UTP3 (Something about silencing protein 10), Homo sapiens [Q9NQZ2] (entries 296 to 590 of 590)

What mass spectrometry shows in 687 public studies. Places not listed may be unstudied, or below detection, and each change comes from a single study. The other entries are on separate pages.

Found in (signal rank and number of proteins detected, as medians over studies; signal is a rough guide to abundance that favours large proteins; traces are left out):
• iPSC-derived astrocytes — rank 3400 of 6900 (3 studies, 2400 to 4000)
• 451Lu cells — rank 2600 of 4000 (1 study)
• skin fibroblasts — rank 3600 of 7300 (2 studies, 3100 to 4000)
• fibroblasts (Homo sapiens with human cytomegalovirus) — rank 3400 of 6600 (1 study)
• dermal microvascular endothelial cells — rank 3400 of 6700 (2 studies, 3000 to 3800)
• LM2 cells — rank 3600 of 7400 (1 study)
• pelvis bone marrow — rank 3100 of 5500 (1 study)
• T47D cells — rank 3300 of 5900 (3 studies, 2600 to 3300)
• keratinocytes — rank 2800 of 4400 (2 studies, 2400 to 3200)
• CD34+ bone marrow cells — rank 2700 of 4100 (1 study)
• T24 cells — rank 3700 of 7700 (2 studies, 3700 to 3800)
• H441 cells — rank 3800 of 7700 (2 studies, 3200 to 4300)
• urinary bladder — rank 2900 of 4600 (1 study)
• AC16 cells (Homo sapiens with Severe acute respiratory syndrome coronavirus 2) — rank 2800 of 4400 (1 study)
• H4 cells — rank 3100 of 5100 (1 study)
• SK-OV-3 cells — rank 2800 of 4400 (2 studies, 2400 to 3300)
• naive T cells — rank 3200 of 5400 (1 study)
• AML blasts — rank 3100 of 5000 (1 study)
• Caco-2 cells — rank 3600 of 6800 (3 studies, 2900 to 3900)
• COR-L24 cells — rank 4000 of 8500 (1 study)
• UM-UC-3 cells — rank 3100 of 5200 (1 study)
• ML-2 cells — rank 3300 of 5800 (1 study)
• SK-MEL-239 cells — rank 3000 of 4700 (1 study)
• ovarian tumor — rank 4100 of 8900 (1 study)
• SW1463 cells — rank 4100 of 8600 (1 study)
• induced neurons — rank 3800 of 7600 (3 studies, 2600 to 5900)
• A673 cells — rank 3400 of 5900 (2 studies, 3100 to 3700)
• H9 embryonic stem cells — rank 3000 of 4600 (1 study)
• HBEC3-KT cells — rank 3000 of 4600 (1 study)
• peripheral blood mononuclear cells — rank 3500 of 6300 (3 studies, 3400 to 4000)
• hepatic stellate cells — rank 3600 of 6400 (1 study)
• urothelial cells (Homo sapiens with BK polyomavirus) — rank 3900 of 7500 (1 study)
• MCF7 and T47D cells — rank 3900 of 7400 (1 study)
• urothelial cells — rank 3900 of 7500 (1 study)
• RS4;11 cells — rank 3400 of 5800 (1 study)
• A1847 cells — rank 3000 of 4400 (1 study)
• HFFF-TERT fibroblasts (Homo sapiens with Human betaherpesvirus 5) — rank 3800 of 7000 (2 studies, 3300 to 4200)
• exocrine pancreas — rank 3700 of 6700 (1 study)
• vertebra bone marrow — rank 3300 of 5400 (1 study)
• HL-60 cells — rank 3400 of 5700 (3 studies, 1900 to 3900)
• NB1 cells — rank 4100 of 8300 (2 studies, 3700 to 4600)
• hepatocytes — rank 3300 of 5200 (1 study)
• choroid plexus organoids — rank 3600 of 6300 (1 study)
• HPAF-II cells — rank 3200 of 4900 (1 study)
• renal proximal tubular epithelial cells (Homo sapiens with BK polyomavirus) — rank 4000 of 7500 (1 study)
• LS180 cells — rank 4800 of 11000 (1 study)
• cerebral organoids — rank 4000 of 7500 (3 studies, 2700 to 4900)
• renal proximal tubular epithelial cells — rank 4000 of 7500 (1 study)
• glioblastoma cells — rank 3900 of 7200 (3 studies, 2500 to 6100)
• jejunal enteroids — rank 3800 of 6700 (1 study)
• MDA-MB-468 cells — rank 3800 of 6700 (3 studies, 2400 to 4700)
• OCI-Ly1 cells — rank 4100 of 7900 (1 study)
• fibroblasts — rank 4000 of 7300 (3 studies, 2200 to 4800)
• pericytes (Homo sapiens with Severe acute respiratory syndrome coronavirus 2) — rank 3800 of 6500 (1 study)
• transplanted colon organoids — rank 3200 of 4700 (1 study)
• N/TERT keratinocytes — rank 3200 of 4700 (1 study)
• HFFF-TERT fibroblasts (Homo sapiens with human cytomegalovirus) — rank 3600 of 5800 (1 study)
• KURAMOCHI cells — rank 3400 of 5100 (1 study)
• iPSC-derived cardiomyocytes — rank 3700 of 6200 (3 studies, 2500 to 4300)
• WM239A cells — rank 4000 of 7200 (1 study)
• pericytes (Homo sapiens with Human immunodeficiency virus 1 with Severe acute respiratory syndrome coronavirus 2) — rank 3800 of 6500 (1 study)
• HCT-15 cells — rank 3500 of 5400 (1 study)
• astrocytes (Homo sapiens with Human immunodeficiency virus 1 with Severe acute respiratory syndrome coronavirus 2) — rank 3600 of 5600 (1 study)
• umbilical vein endothelial cells — rank 3500 of 5400 (3 studies, 1500 to 4100)
• iPSC-derived neurons — rank 4200 of 7500 (4 studies, 2600 to 4900)
• tonsil — rank 3400 of 5000 (1 study)
• memory T cells — rank 3600 of 5500 (1 study)
• lung tumor — rank 4000 of 6800 (2 studies, 3900 to 4100)
• U1 cells (Homo sapiens with Human immunodeficiency virus 1) — rank 3900 of 6400 (1 study)
• brain endothelial cells — rank 4500 of 8500 (1 study)
• induced hepatocytes — rank 3700 of 5900 (1 study)
• SEM cells — rank 4400 of 8100 (1 study)
• cardiac organoids — rank 4000 of 6600 (1 study)
• THP-1 macrophages — rank 3700 of 5600 (3 studies, 2400 to 4400)
• pericytes — rank 4100 of 6500 (1 study)
• A549-hACE2 cells (Homo sapiens with Severe acute respiratory syndrome coronavirus 2) — rank 4100 of 6700 (1 study)
• MDA-MB-231-LM2 cells — rank 3800 of 5600 (1 study)
• A-498 cells — rank 4400 of 7400 (1 study)
• head and neck squamous cell carcinoma tumor — rank 4900 of 9200 (1 study)
• A549-hACE2 cells — rank 4200 of 6700 (1 study)
• D283 Med cells — rank 5000 of 9600 (1 study)
• aortic endothelial cells — rank 4800 of 8600 (1 study)
• dermal fibroblasts — rank 3900 of 5900 (3 studies, 1900 to 5500)
• JHOC-5 cells — rank 4300 of 6900 (2 studies, 3300 to 5200)
• medulloblastoma tumor — rank 4700 of 8300 (1 study)
• patient-derived tumoroids — rank 4200 of 6600 (1 study)
• breast — rank 4000 of 5900 (1 study)
• lung endothelial cells — rank 4800 of 8500 (1 study)
• astrocytes (Homo sapiens with Severe acute respiratory syndrome coronavirus 2) — rank 3900 of 5600 (1 study)
• lung — rank 5200 of 9800 (2 studies, 4000 to 6300)
• BJ-5ta cells — rank 4200 of 6400 (1 study)
• HCCLM3 cells — rank 4000 of 5800 (1 study)
• osteoblasts — rank 4400 of 7100 (1 study)
• foreskin fibroblasts — rank 5000 of 9000 (1 study)
• GSC456 glioblastoma stem cells — rank 4400 of 7000 (1 study)
• iPSC-derived macrophages — rank 5100 of 9100 (1 study)
• kidney endothelial cells — rank 4900 of 8500 (1 study)
• medulloblastoma — rank 4700 of 7700 (2 studies, 4600 to 4800)
• iPSC-derived neuronal cells — rank 4700 of 7600 (1 study)
• THP-1 macrophages (Homo sapiens with Vaccinia virus) — rank 4600 of 7200 (1 study)
• SW1990 cells — rank 4500 of 7000 (1 study)
• pancreatic islets — rank 4500 of 6900 (1 study)
• organotypic epidermis — rank 4400 of 6700 (1 study)
• K029A cells — rank 4400 of 6600 (1 study)
• microglia — rank 4700 of 7200 (1 study)
• AsPC-1 cells — rank 4500 of 6700 (1 study)
• cardiac endothelial cells — rank 5100 of 8400 (1 study)
• liver metastasis — rank 4600 of 7000 (1 study)
• liver endothelial cells — rank 5200 of 8400 (1 study)
• hESC-derived organoids — rank 4800 of 7200 (1 study)
• fibroblasts (Homo sapiens with Murine respirovirus) — rank 4800 of 7300 (1 study)
• Ewing sarcoma cells — rank 4900 of 7300 (1 study)
• melanoma — rank 4900 of 7300 (1 study)
• endothelial colony forming cells — rank 5400 of 8300 (1 study)
• blood outgrowth endothelial cells — rank 5500 of 8300 (1 study)
• iPSC-derived neural cells — rank 5600 of 8300 (1 study)
• iPSC-derived dopaminergic neurons — rank 6000 of 8800 (1 study)

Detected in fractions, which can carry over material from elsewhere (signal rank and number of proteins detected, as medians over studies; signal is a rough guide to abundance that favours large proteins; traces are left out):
• HCT116 cells, nucleoli — rank 100 of 970 (1 study)
• foreskin fibroblasts, nucleus — rank 460 of 4500 (1 study)
• H1299 cells, nuclear inclusions — rank 450 of 3300 (1 study)
• coronary artery endothelial cells, nucleus — rank 280 of 1200 (1 study)
• naive pluripotent stem cells, chromatin — rank 740 of 5600 (1 study)
• Huh7 cells, nucleus — rank 670 of 4200 (1 study)
• HCT116 cells, nucleus — rank 560 of 2700 (1 study)
• U2OS cells, chromatin — rank 680 of 3600 (2 studies, 430 to 940)
• HEK293 cells, Sarkosyl-soluble fraction — rank 700 of 3300 (1 study)
• HEK293 cells, chromatin — rank 980 of 4500 (1 study)
• RPE1 cells, chromatin — rank 1000 of 4600 (1 study)
• MDA-MB-231 cells, nucleus — rank 1000 of 4600 (1 study)
• HEK293T cells, microsomes — rank 1100 of 5600 (1 study)
• U2OS cells, nucleus — rank 840 of 3100 (1 study)
• SU-DHL-5 cells, chromatin — rank 890 of 3400 (1 study)
• HEK293 cells, nucleoplasm — rank 990 of 3400 (1 study)
• iPSC-derived cardiac fibroblast matrix, decellularized extracellular matrix — rank 1500 of 5700 (1 study)

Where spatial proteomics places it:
• nucleus — U2OS cells, NCI-H1568 cells, NCI-H1975 cells, NCI-H2009 cells, NCI-H727 cells, Flp-In 293 cells, iNeurons
• nucleus, including nucleolus — HCC827 cells, MCF7 cells, NCI-H322 cells, U251 cells

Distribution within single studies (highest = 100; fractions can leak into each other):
• biliary tract cancer cell lines 100, pleura cancer cell lines 99, esophagus cancer cell lines 74, upper aerodigestive tract cancer cell lines 72, down to autonomic ganglia cancer cell lines 43
• HCC1599 cells 100, HCC2157 cells 68, MDA-MB-468 cells 67, HCC1937 cells 57, down to MDA-MB-453 cells 50
• SIG-M5 cells 100, HEL92.1.7 cells 93, KG-1a cells 86, PLB-985 cells 80, down to HL-60 cells 38
• G-361 cells 100, A375 cells 81, RPMI-7951 cells 79, SK-MEL-3 cells 61, down to SK-MEL-1 cells 47
• KYSE-270 cells 100, SU.86.86 cells 73, TT cells 36, COR-L24 cells 20
• HCT116 cells 100, U2OS cells 81, HEK293T cells 74, RPE1 cells 53
• HepG2 cells 100, Hep3B cells 69, HuH-1 cells 66, PLC/PRF/5 cells 58, down to SNU-387 cells 22
• HPAC cells 100, MIA PaCa-2 cells 95, PANC-1 cells 64, AsPC-1 cells 43, down to Panc 10.05 cells 22
• HepG2 cells 100, Hep3B cells 69, HuH-1 cells 66, PH5CH-LTm cells 63, down to SNU-387 cells 22
• ES-2 cells 100, OVSAHO cells 95, NIH:OVCAR-3 cells 93, A2780 cells 91, down to KURAMOCHI cells 46
• fractions of neural stem cells: nucleus 100, whole 51, cytosol 37
• fractions of HEK293T cells: microsomes 100, REEP5-positive ER membrane vesicles 35, whole 33

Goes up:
• human A1847 ovarian cancer cells | thalidomide-degrader-resistant vs parental | 1.6x (n=4)
• primary human brain astrocytes cultured from healthy cortical tissue | HIV-1 and SARS-CoV-2 co-infection vs mock | 1.4x (n=3)
• primary B cells isolated from human peripheral blood and cultured | EBV infection (2 days) vs uninfected | 1.7x (n=3)
• primary B cells isolated from human peripheral blood and cultured | EBV infection (4 days) vs uninfected | 1.7x (n=3)
• primary B cells isolated from human peripheral blood and cultured | EBV infection (7 days) vs uninfected | 1.5x (n=3)
• surgically resected breast tissue from patients with triple-negative breast cancer | triple-negative breast tumor vs matched adjacent non-tumor tissue | 1.7x (n=9)
• human Calu-3 lung adenocarcinoma cells | alpha variant SARS-CoV-2 (7 days) vs not infected | 1.3x (n=3)
• human cultured cells | cysteine vs untreated | 4.5x (n=3)
• laser-microdissected epithelial cells from human fallopian tube lesions and high-grade serous carcinoma | invasive carcinoma vs FOXJ1-negative epithelium | 1.5x (n=6)
• patient-derived GNS166 glioma stem cells cultured as adherent neural stem cell cultures | 5 µM FRB44 vs untreated | 1.6x (n=4)
• human FreeStyle 293-F (HEK293) suspension cells | AAV5 triple transfection (72 h) vs mock transfection | 1.8x (n=3)
• human HEK293T cells | cPDS vs untreated | 1.6x (n=5)
• human HFF-1 foreskin fibroblasts | HCMV infection (72 h) vs mock, in wild-type cells | 1.7x (n=4)
• human HMC3 microglial cells | narciclasine (24 h) vs DMSO | 1.6x (n=3)
• human HT-29 colorectal adenocarcinoma cells | 25 µM mitragynine (24 h) vs DMSO vehicle | 2.3x (n=5)
• human HT-29 colorectal adenocarcinoma cells | 50 µM mitragynine (24 h) vs DMSO vehicle | 3x (n=5)
• human induced pluripotent stem cells 201B7 vs human dermal fibroblasts HDF1388 in culture | iPSC 201B7 vs parental dermal fibroblasts | 4.1x (n=3)
• human K029A melanoma cells | chronic BRAF-inhibitor resistant vs parental, both DMSO-treated | 1.3x (n=3)
• human KGN granulosa tumor cells | PUM2 siRNA vs non-targeting siRNA | 2x (n=3)
• IL-2 expanded human MAIT cells isolated from blood and cultured | stimulation (anti-CD3/CD28, IL-12, IL-18, 18 h) vs IL-2 only | 1.9x (n=4)
• human induced pluripotent stem cell-derived retinal pigment epithelium monolayers | 12 h after enzymatic dissociation vs undissociated monolayer | 1.4x (n=3)
• human induced pluripotent stem cell-derived retinal pigment epithelium monolayers | 48 h after enzymatic dissociation vs undissociated monolayer | 1.7x (n=3)
• in vitro differentiated human SGBS adipocytes | 10 µM TBBPA vs DMSO (8 days) | 1.6x (n=4)

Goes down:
• human 22Rv1 prostate cancer cells | PeS-9 (4 µM, 48 h) vs DMSO vehicle | 1.5x (n=3)
• human 22Rv1 prostate cancer cells vs human RWPE-1 benign prostate epithelial cells | 22Rv1 prostate cancer cells vs benign RWPE-1 cells, both in MEM | 1.7x (n=3)
• 10-week cortical organoids differentiated from human induced pluripotent stem cells vs human induced pluripotent stem cells (UCLiOO017-A-1 line) | cortical organoids (IDMA medium) vs undifferentiated iPSCs | 4.5x (n=3)
• human neural stem cells differentiated in culture for 14 days vs human neural stem cells in culture | 14 days of differentiation (PBS) vs undifferentiated | 1.8x (n=3)
• embryoid bodies differentiated from human H9 embryonic stem cells vs human H9 embryonic stem cells | embryoid body differentiation vs undifferentiated stem cells | 1.3x (n=3)
• embryoid bodies differentiated from human HS980 embryonic stem cells vs human HS980 embryonic stem cells | embryoid body differentiation vs undifferentiated stem cells | 1.3x (n=3)
• FACS-sorted erythroid cells from in vitro differentiation of human CD34+ hematopoietic stem and progenitor cells | orthochromatic stage vs polychromatophilic stage | 2.2x (n=4)
• human HCCLM3 hepatocellular carcinoma cells | TGFB1 (10 ng/mL, 48 h) vs untreated | 1.5x (n=3)
• urea-soluble insoluble fraction of human HEK293 cells transfected with huntingtin exon 1 constructs | Httex1 72Q vs Httex1 16Q | 2.3x (n=3)
• human HEK-293 cells with a doxycycline-inducible GFP-TDP-43 wild type transgene | doxycycline induction of GFP-TDP-43 wild type vs uninduced | 1.6x (n=4)
• human HEK293T cells | cysteine-free medium vs complete medium (24 h) | 2.2x (n=4)
• CD34-positive hematopoietic stem cells from mobilized peripheral blood of healthy donors, expanded in vitro | 14 days on 3D PDMS scaffolds vs day 0 | 1.6x (n=4)
• human hTERT RPE-1 retinal pigment epithelial cells | ionizing radiation-induced senescence vs proliferating cells | 2.1x (n=4)
• human imBMEP-A immortalized bone marrow erythroid progenitor cells | day 7 vs day 0 of differentiation | 5.5x (n=8)
• NP-40-soluble fraction of human IMR90 lung fibroblasts | replicative senescent vs proliferative | quantified only in Proliferative (n=4)
• proliferative early-passage human IMR90 lung fibroblasts | Inflachromene (5 days) vs untreated | 1.5x (n=3)
• induced hepatocytes differentiated from human iPSCs in culture vs human induced pluripotent stem cells | induced hepatocytes vs iPSCs, both control | 1.6x (n=5)
• human hiPSC-derived Ngn2-induced neurons vs human hiPSCs | Ngn2-induced neurons (18 days) vs hiPSCs | 5.6x (n=2)
• H9 human embryonic stem cells differentiating into induced neurons by NGN2 induction | day 1 vs day 0 of neuronal differentiation | 1.4x (n=2)
• H9 human embryonic stem cells differentiating into induced neurons by NGN2 induction | day 2 vs day 0 of neuronal differentiation | 1.8x (n=2)
• H9 human embryonic stem cells differentiating into induced neurons by NGN2 induction | day 4 vs day 0 of neuronal differentiation | 2x (n=2)
• H9 human embryonic stem cells differentiating into induced neurons by NGN2 induction | day 6 vs day 0 of neuronal differentiation | 2.3x (n=2); this study has 3 more such comparisons
• human iPSC-derived cells carrying doxycycline-inducible NGN2, cultured feeder-free | day 7 of neuronal induction vs undifferentiated iPSCs | 3.2x (n=3)
• human iPSC-derived cells carrying doxycycline-inducible NGN2, cultured feeder-free | day 14 of neuronal induction vs undifferentiated iPSCs | 4x (n=3)
• human induced pluripotent stem cells differentiated into keratinocytes in culture | day 17 of differentiation vs day 0 | 2x (n=5)
• human KOLF2.1J iPSCs differentiated into neurons in culture | day 7 of neuronal differentiation vs undifferentiated iPSCs | 5.6x (n=5)
• human KOLF2.1J iPSCs differentiated into neurons in culture | day 10 of neuronal differentiation vs undifferentiated iPSCs | 13x (n=5)
• human KOLF2.1J iPSCs differentiated into neurons in culture | day 14 of neuronal differentiation vs undifferentiated iPSCs | 6x (n=5)
• human KOLF2.1J iPSCs differentiated into neurons in culture | day 21 of neuronal differentiation vs undifferentiated iPSCs | 18x (n=5)
• human KOLF2.1J iPSCs differentiated into neurons in culture | day 28 of neuronal differentiation vs undifferentiated iPSCs | 9.9x (n=5)
• human Ff-I01 iPSCs differentiated into hepatocyte-like cells in 2D culture | day 21 of differentiation vs day 0 iPSCs | 1.5x (n=3)
• human jejunal enteroids derived from adult stem cells | apical-out suspension culture vs Matrigel culture, both in differentiation medium for 6 days | 2.3x (n=4)
• lysosomes isolated by Lyso-IP from human K562 CRISPRi cells (total lysosomal extract) | ATP6V1E1 knockdown vs non-targeting control | 2.6x (n=3)
• human LNCaP prostate cancer cells vs human RWPE-1 benign prostate epithelial cells | LNCaP prostate cancer cells vs benign RWPE-1 cells, both in MEM | 1.9x (n=3)
• human LNCaP cells grown in charcoal-stripped serum medium | 10 nM R1881 vs ethanol vehicle | 1.7x (n=3)
• human LUHMES cells differentiated towards neurons in culture | day 15 of differentiation vs day 0, wild type | 3.7x (n=3)
• human MCF7 breast cancer cells | long-term estrogen-deprived (LTED) vs parental, both serum-starved and unstimulated | 1.5x (n=3)
• human MCF7 breast cancer cells | long-term estrogen deprivation vs parental regular medium | 1.7x (n=3)
• human MDA-MB-231 breast cancer cells | palbociclib (7 days) vs DMSO, in serum-containing medium | 2.6x (n=2)
• human MDA-MB-231 breast cancer cells | palbociclib (7 days) vs DMSO, serum-free medium for the last 24 h | 1.9x (n=3)
• human NCI-H510 small cell lung cancer cells with doxycycline-inducible ONECUT2 | ONECUT2 induction with doxycycline vs uninduced | 1.5x (n=4)
• human OV231 ovarian cancer cells | wheldone (1 µM, 24 h) vs DMSO | 1.6x (n=3)
• human high-grade serous ovarian cancer cells | BCL2 inhibitor (72 h) vs DMSO | 2.7x (n=3)
• human PaTu-8902 pancreatic cancer cells | 5 uM brequinar (24 h) vs DMSO | 1.5x (n=3)
• human PaTu-8902 pancreatic cancer cells | 500 nM brequinar (7 days) vs DMSO | 1.6x (n=3)
• human PaTu-8902 pancreatic cancer cells | 5 uM brequinar (7 days) vs DMSO | 2.8x (n=3)
• human PaTu-8988T pancreatic cancer cells | 5 uM brequinar (24 h) vs DMSO | 1.3x (n=3)
• human PC3 prostate cancer cells vs human RWPE-1 benign prostate epithelial cells | PC3 prostate cancer cells vs benign RWPE-1 cells, both in MEM | 1.5x (n=3)
• human RD embryonal rhabdomyosarcoma cells | STAU1 knockdown vs control | 1.7x (n=3)
• human ReNcell neural stem cells differentiated into neurons | day 3 vs day 0 of neuronal induction, 2D culture | 1.5x (n=2)
• human ReNcell neural stem cells differentiated into neurons | day 8 vs day 0 of neuronal induction, 2D culture | 2.2x (n=2)
• human ReNcell neural stem cells differentiated into neurons | day 18 vs day 0 of neuronal induction, 2D culture | 1.7x (n=2)
• human RPE1 cells arrested in G1 with palbociclib | palbociclib 6 days vs 2 days | 1.9x (n=3)
• human RPE1 cells arrested in G1 with palbociclib | palbociclib alone (enlarged) vs palbociclib plus Torin1 for 6 days | 1.6x (n=3)
• human RPE1 cells arrested in G1 with palbociclib | enlarged cells vs contact-inhibited cells, both in palbociclib for 6 days | 1.3x (n=3)
• human SH-SY5Y neuroblastoma cells | retinoic acid (7 days) vs vehicle | quantified only in vehicle 7 d (n=3)
• human SH-SY5Y neuroblastoma cells | differentiated vs undifferentiated, wild type | 1.9x (n=3)
• human SW620 colorectal cancer cells | oxaliplatin vs untreated, both with scramble siRNA | 5.2x (n=3)
• PMA-differentiated human THP-1 macrophages vs human THP-1 cells | PMA-differentiated M0 macrophages vs undifferentiated THP-1 monocytes | 1.8x (n=3)
• human U1 promonocytic cells latently infected with HIV-1 | DON vs untreated | 1.4x (n=3)
• human U1 promonocytic cells latently infected with HIV-1 | DON plus prostratin vs untreated | 1.5x (n=3)
• human U937 promonocytic cells | DON vs untreated | 2x (n=3)
• human U937 promonocytic cells | DON plus prostratin vs untreated | 2.1x (n=3)
• human WI-38 fibroblast cells | aging vs control | 2.4x

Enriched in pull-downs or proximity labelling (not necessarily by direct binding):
• co-immunoprecipitations from human A549-ACE2 cells | anti-SND1 pull-down vs IgG, uninfected cells | 2.6x (n=2)
• StcE E447D mucin pull-downs from human Capan-2 pancreatic cancer cell lysate vs human Capan-2 pancreatic cancer cell lysate | StcE E447D pull-down vs unenriched lysate | 15x (n=3)
• GFP pull-downs from chromatin-enriched fractions of human cells | GFP-ELOF1 pull-down vs GFP alone, untreated | 2.5x (n=4)
• GFP pull-downs from chromatin-enriched fractions of human cells | GFP-ELOF1 pull-down vs GFP alone, after UV | 4.1x (n=4)
• GFP pull-downs from chromatin-enriched fractions of human cells | mutant GFP-ELOF1 pull-down vs GFP alone, untreated | 7.4x (n=4)
• GFP pull-downs from chromatin-enriched fractions of human cells | mutant GFP-ELOF1 pull-down vs GFP alone, after UV | 11x (n=4)
• BioID streptavidin pull-downs of BirA*-ARGLU1 from human Flp-In T-REx 293 cells vs streptavidin pull-downs of BirA* control from human Flp-In T-REx 293 cells | BirA*-ARGLU1 pull-down vs BirA* alone, both vehicle-treated | quantified only in ARGLU1 vehicle (n=2)
• tagged-bait pull-downs from human Flp-In T-REx 293 cells | ADAR1 p110 wild-type bait vs GFP control bait, no interferon | quantified only in p110 WT untreated (n=3)
• tagged-bait pull-downs from human Flp-In T-REx 293 cells | ADAR1 p110 wild-type bait vs GFP control bait, interferon treated | quantified only in p110 WT IFN (n=3)
• tagged-bait pull-downs from human Flp-In T-REx 293 cells | ADAR1 p150 wild-type bait vs GFP control bait, interferon treated | quantified only in p150 WT IFN (n=3)
• anti-GFP pull-downs from human HCT116 cells | UTP4-GFP pull-down vs control | 4.7x (n=3)
• anti-GFP pull-downs from human HCT116 cells | RPS3A-GFP pull-down vs untagged control | 3.7x (n=3)
• anti-GFP pull-downs from human HCT116 cells | PES1-GFP pull-down vs untagged control | 6.7x (n=5)
• pull-downs with recombinant K57A-Rlig1 from lysates of human HEK293 Rlig1-knockout cells vs pull-downs with beads alone from lysates of human HEK293 Rlig1-knockout cells | K57A-Rlig1 pull-down vs bead control, menadione-treated cells | quantified only in K57A-Rlig1 (n=3)
• human HEK293T cells, nucleus proximity-labeling samples | BmTyr with Cu labeling vs untransfected | quantified only in BmTyr Cu (n=3)
• Strep-Tactin pull-downs from human HEK293T cell lysate | H1.2 pull-down vs empty beads | 74x (n=3)
• human 293T cells | organic solvent extraction followed by Ti4+-IMAC capture vs total cell lysate | 36x (n=3)
• human 293T cells | organic solvent extraction of cross-linked nucleic acid-protein complexes vs total cell lysate | 7x (n=3)
• BioID proximity-labeling samples from human HEK293T cells | DDX21 wild-type BioID vs GFP BioID control | 5.9x (n=3)
• immunoprecipitates from human JJN3 myeloma cells | anti-DCAF1 pull-down vs IgG pull-down, VPR08 (150)-treated cells | 3.7x (n=3)
• immunoprecipitates from human JJN3 myeloma cells | anti-DCAF1 pull-down vs IgG pull-down, VPR08 (300)-treated cells | 2.9x (n=3)
• streptavidin pull-downs after antibody-targeted ProtA-Turbo biotinylation in human U937 cells | H3K9me3-targeted ProtA-Turbo vs IgG-targeted control | 2.8x (n=3)

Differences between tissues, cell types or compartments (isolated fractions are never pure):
• Homo sapiens | blood outgrowth endothelial cells vs umbilical vein endothelial cells, both untreated | 1.8x lower (n=3)
• Homo sapiens CD4+ T cells | nucleus vs cytosol, resting cells | 6.1x higher (n=3)
• Homo sapiens cultured cells | nucleus vs cytoplasm in mock-infected cells | 25x higher (n=4)
• laser-microdissected epithelial cells from human fallopian tube lesions and high-grade serous carcinoma | FOXJ1-positive vs FOXJ1-negative epithelium | 1.5x lower (n=25)
• Homo sapiens | foreskin fibroblasts vs H9 embryonic stem cells | 1.3x lower (n=3)
• Homo sapiens | foreskin fibroblasts vs HS980 embryonic stem cells | 1.4x lower (n=3)
• Homo sapiens foreskin fibroblasts | nuclear vs cytoplasmic fraction, mock-infected | quantified only in Nucleus mock (n=3)
• Homo sapiens HEK293F cells | nuclear fraction vs cytoplasmic fraction | quantified only in nucleus input (n=4)
• human HEK293T cells expressing cleavable epitope-tagged REEP5 | microsomes vs cell lysate | 2.8x higher (n=3)
• Homo sapiens | HepG2 cells vs PH5CH hepatocytes | 2.6x higher (n=3)
• Homo sapiens | KURAMOCHI vs OVSAHO cells | 2x lower (n=6)
• Homo sapiens | KURAMOCHI vs NIHOVCAR3 cells | 1.9x lower (n=6)
• Homo sapiens | KURAMOCHI vs CAOV3 cells | 1.7x lower (n=6)
• Homo sapiens | liver sinusoidal endothelial cells vs hepatocytes | 7.8x higher (n=3)
• human neural stem cells | nucleus vs whole cell input | 1.9x higher (n=4)
• human neural stem cells | nucleus vs cytosol | 2.7x higher (n=4)
• Homo sapiens | RKO cells vs iPSCs | 1.4x higher (n=3)

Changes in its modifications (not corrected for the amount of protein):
• K12 acetylation (Q9NQZ2): human HAP1 cells | MS-275 (3 µM, 24 h) vs untreated | 1.4x higher (n=3)
• K12 acetylation (Q9NQZ2): human HAP1 cells | HDAC3 knockout with catalytically inactive HDAC3 vs wild type | 1.9x higher (n=3)
• K310 acetylation (Q9NQZ2): human HAP1 cells | HDAC3 knockout with catalytically inactive HDAC3 vs wild type | 1.3x higher (n=3)
• S150 phosphorylation (Q9NQZ2): human MIA PaCa-2 pancreatic cancer cells grown in 3D ultra-low adherence culture | ARS-1620 (24 h) vs DMSO | 3.5x higher (n=3)
• S150 phosphorylation (Q9NQZ2): human pancreatic ductal adenocarcinoma cells | copanlisib (24 h) vs vehicle control (24 h) | 2.3x lower (n=3)
• S150 phosphorylation (Q9NQZ2): human pancreatic ductal adenocarcinoma cells | copanlisib plus subasumstat (24 h) vs vehicle control (24 h) | 2.1x lower (n=3)
• S150 phosphorylation (Q9NQZ2): human SW-480 colorectal adenocarcinoma cells | LB-100 (4 µM, 12 h) vs untreated | 1.7x higher (n=4)
• S365 phosphorylation (Q9NQZ2): human Jurkat T cells | activation for 6 h vs unstimulated | 3.3x higher (n=3)
• S365 phosphorylation (Q9NQZ2): human SW837 colorectal cancer cells | MRTX1257 (24 h) vs DMSO | 1.6x higher (n=4)
• S365 phosphorylation (Q9NQZ2): human SW837 colorectal cancer cells | MRTX1257 (72 h) vs DMSO | 1.7x higher (n=4)
• S365 and/or S368 phosphorylation (Q9NQZ2): human HMEC-1 microvascular endothelial cells | calcium ionophore-derived EVs (30 min) vs PBS | 2.3x higher (n=3)
• S365 and/or S368 phosphorylation (Q9NQZ2): mononuclear cells from acute myeloid leukemia patient blood, snap-frozen | overnight delay vs direct processing, both snap-frozen | 3.8x lower (n=2)
• S365 and/or S368 phosphorylation (Q9NQZ2): human retinal pigment epithelial cells | USP7 inhibitor (2 h) vs untreated | 1.4x lower (n=3)
• S365 and/or S368 phosphorylation (Q9NQZ2): human retinal pigment epithelial cells | USP7 inhibitor (4 h) vs untreated | 1.7x lower (n=2)
• S365 and/or S368 phosphorylation (Q9NQZ2): human RPE-1 retinal pigment epithelial cells | kinase-dead DYRK1A(K188R)-SFB vs wild-type DYRK1A-SFB overexpression | 1.4x lower (n=4)
• S365 and/or S368 phosphorylation (Q9NQZ2): differentiated human SGBS adipocytes at day 12 | 2 µM rosiglitazone vs solvent control | 1.5x lower (n=4)
• S368 phosphorylation (Q9NQZ2): human Jurkat T cells | activation for 6 h vs unstimulated | 3.3x higher (n=3)
• S37 phosphorylation (Q9NQZ2): human OVCAR5 ovarian cancer cells | cisplatin for 24 h vs untreated, V5-CT45 cells | quantified only in CT45 untreated (n=4)
• S462 phosphorylation (Q9NQZ2): human BL-2 Burkitt lymphoma cells | 30 min anti-IgM stimulation vs unstimulated, both with DMSO solvent | 1.5x lower (n=2)
• S462 phosphorylation (Q9NQZ2): human MM.1S multiple myeloma cells | 18 nM carfilzomib (24 h) vs DMSO | 12x higher (n=3)
• S475 phosphorylation (Q9NQZ2): human MM.1S multiple myeloma cells | 18 nM carfilzomib (24 h) vs DMSO | 9.3x higher (n=3)